Escherichia coli hisA – 1-(5-phosphoribosyl)-5-[(5-phosphoribosylamino)methylideneamino] imidazole-4-carboxamide isomerase

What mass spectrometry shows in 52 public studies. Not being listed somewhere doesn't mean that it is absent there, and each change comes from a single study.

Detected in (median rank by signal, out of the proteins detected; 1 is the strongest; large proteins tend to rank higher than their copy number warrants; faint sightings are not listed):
cultured cells (Escherichia coli with Piromyces finnis); #650 of 1600 (1 study)
cultured cells; #750 of 1800 (46 studies, middle half 520 to 1100)
cultured cells (Escherichia coli with Eggerthella lenta); #720 of 1300 (1 study)
biofilm; #1300 of 2100 (2 studies, 1100 to 1400)
cultured cells (Escherichia coli with Escherichia virus T7); #1500 of 2700 (1 study)
cultured cells (Escherichia coli with Escherichia phage hildybeyeler); #1600 of 2400 (1 study)

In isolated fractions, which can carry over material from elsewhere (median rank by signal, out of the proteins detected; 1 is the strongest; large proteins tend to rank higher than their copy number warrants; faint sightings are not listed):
cultured cells, soluble fraction; #500 of 2100 (1 study)
cultured cells, insoluble fraction; #520 of 2100 (1 study)

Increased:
norvaline added vs no addition, editing-deficient IleRS with clpB deletion — Escherichia coli K-12 cells — 2.1× (n=4)
norvaline added vs no addition, editing-deficient IleRS — Escherichia coli K-12 cells — 1.7× (n=4)
hfq deletion vs wild type — Escherichia coli K-12 MG1655 cells grown in Gutnick minimal medium and nitrogen-starved for 24 h — 1.6× (n=3)
nitroxoline-resistant mutant M7 vs wild type — Escherichia coli ATCC 25922 grown to early stationary phase in Mueller-Hinton broth — 2.1× (n=4)
0.95 mM glyphosate from start (chronic) vs vehicle control — Escherichia coli K-12 MG1655 cultures in minimal medium — 1.8× (n=3)
0.95 mM glyphosate added at 4 h (acute) vs vehicle control — Escherichia coli K-12 MG1655 cultures in minimal medium — 1.7× (n=3)
K4M* strain vs K4e parental strain, during mevalonate production — engineered formatotrophic Escherichia coli K4 strains carrying the mevalonate pathway plasmid — 2.5× (n=4)
evolved K4Me1 vs K4e parental strain, during mevalonate production — engineered formatotrophic Escherichia coli K4 strains carrying the mevalonate pathway plasmid — 2.5× (n=4)
evolved K4Me2 vs K4e parental strain, during mevalonate production — engineered formatotrophic Escherichia coli K4 strains carrying the mevalonate pathway plasmid — 5.4× (n=4)
argR deletion vs wild type, both in glucose — Escherichia coli BW25113 cells grown in M9 minimal medium — 1.6× (n=3)
argR deletion vs wild type, both in glucose plus L-arginine — Escherichia coli BW25113 cells grown in M9 minimal medium — 1.8× (n=3)
argR deletion vs wild type, both in glucose plus casamino acids — Escherichia coli BW25113 cells grown in M9 minimal medium — 1.6× (n=3)
Resc4 expression vs natural metC expression — soluble fraction of E. coli delta metC cells grown in minimal medium to stationary phase — 1.8× (n=3)

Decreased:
exponential phase vs lag phase — Escherichia coli K-12 DH5α cells grown in M9LB medium — 1.5× (n=3)
exponential phase vs lag phase — OOPS interphase (protein-RNA adducts) from UV-cross-linked Escherichia coli K-12 DH5α cells grown in M9LB medium — 1.8× (n=3)
sdsR deletion vs wild type — Escherichia coli K-12 MG1655 cells grown in Gutnick minimal medium and nitrogen-starved for 24 h — 1.5× (n=3)
nitroxoline-resistant mutant M10 vs wild type — Escherichia coli ATCC 25922 grown to early stationary phase in Mueller-Hinton broth — 1.9× (n=4)
lon E240K suppressor vs rnpA49 parent, both at 30 C — Escherichia coli K-12 MG1655 cultures — 1.6× (n=2)
lon E240K suppressor vs rnpA49 parent, both at 40 C — Escherichia coli K-12 MG1655 cultures — 2× (n=2)
5x rnpA49 amplification vs rnpA49 parent, both at 30 C — Escherichia coli K-12 MG1655 cultures — 2.9× (n=2)
5x rnpA49 amplification vs rnpA49 parent, both at 40 C — Escherichia coli K-12 MG1655 cultures — 2.4× (n=2)
recA deletion vs wild type, both treated with ciprofloxacin — Escherichia coli ATCC 25922 cultures in LB medium — 1.8× (n=6)
recA deletion vs wild type, both treated with ciprofloxacin — Escherichia coli clinical isolate FI14 cultures in LB medium — 1.7× (n=6)
corramycin (0.125x MIC) vs DMSO — Escherichia coli ATCC 25922 cells grown in LB to early stationary phase — 1.6× (n=4)
glucose plus casamino acids vs glucose only, wild type — Escherichia coli BW25113 cells grown in M9 minimal medium — 2.9× (n=3)
glucose plus casamino acids vs glucose only, argR deletion — Escherichia coli BW25113 cells grown in M9 minimal medium — 2.6× (n=3)
glucose plus casamino acids vs glucose only, strain LY177 — Escherichia coli cells grown in M9 minimal medium — 3.5× (n=3)